## Acylcarnitines in human BT-474 breast cancer cells treated with 5 µM TVB-2640 versus vehicle

BT-474 human breast cancer cells were exposed for 24 h to 5 µM TVB-2640 (denifanstat), a fatty acid synthase (FASN) inhibitor in clinical development, or to DMSO alone. FASN uses acetyl-CoA and malonyl-CoA to make palmitate. Cellular acylcarnitines, which mirror acyl-CoA pools, were measured by precursor ion scanning for the carnitine fragment at m/z 85.

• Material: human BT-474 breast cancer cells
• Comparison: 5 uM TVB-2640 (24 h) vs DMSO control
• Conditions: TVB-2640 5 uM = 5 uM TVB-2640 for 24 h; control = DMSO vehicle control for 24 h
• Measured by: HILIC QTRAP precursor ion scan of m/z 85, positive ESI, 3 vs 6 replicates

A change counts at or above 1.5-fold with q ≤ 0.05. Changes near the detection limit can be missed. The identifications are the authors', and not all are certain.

Of 23 compounds compared, 2 were higher and 10 lower in “TVB-2640 5 uM” than in “control”.

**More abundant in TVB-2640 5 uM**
metabolite,factor,replicates_agreeing
CAR 3:0;DC,17-fold,3/3
CAR 2:0,1.7-fold,3/3

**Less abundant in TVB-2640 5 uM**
molecule,factor,replicates_agreeing
CAR 14:0,25-fold,3/3
CAR 16:0,16-fold,3/3
CAR 16:1,9.4-fold,3/3
Butyrylcarnitine,8.8-fold,3/3
CAR 18:1,6.9-fold,3/3
CAR 14:1,4.4-fold,3/3
CAR 18:0,3.8-fold,3/3
CAR 15:0,2.5-fold,3/3
CAR 12:0,2.4-fold,3/3
CAR 17:0,2.3-fold,3/3

Malonylcarnitine (CAR 3:0;DC) rises about 17-fold, consistent with malonyl-CoA accumulating upstream of the blocked enzyme. Myristoyl-, palmitoyl- and palmitoleoylcarnitine drop many-fold, in line with less newly made fatty acid. Acetylcarnitine rises modestly.